Hordeum vulgare PCI domain-containing protein (A0A287T069)

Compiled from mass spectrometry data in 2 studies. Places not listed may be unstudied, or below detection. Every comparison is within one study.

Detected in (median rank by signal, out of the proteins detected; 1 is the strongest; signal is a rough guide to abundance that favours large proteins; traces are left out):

• root: #490 of 1900 (1 study)
• shoot: #720 of 1800 (1 study)
• root tip: #1600 of 3900 (1 study)

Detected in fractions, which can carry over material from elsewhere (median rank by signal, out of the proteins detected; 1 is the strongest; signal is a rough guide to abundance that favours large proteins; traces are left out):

• root tip, chromosome-depleted fraction: #740 of 4200 (1 study)
• root tip, chromosomes: #710 of 3400 (1 study)